**CCDC59 Coiled-coil domain containing 59, Chlorocebus sabaeus**

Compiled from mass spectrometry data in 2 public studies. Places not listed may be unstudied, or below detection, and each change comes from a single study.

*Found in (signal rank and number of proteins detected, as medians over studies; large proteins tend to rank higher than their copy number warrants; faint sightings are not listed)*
COS-7 cells; no. 3000 of 7900 (1 study)
Vero E6 cells; no. 4000 of 6100 (1 study)
Vero E6 cells (Chlorocebus sabaeus with Severe acute respiratory syndrome coronavirus 2); no. 4200 of 6100 (1 study)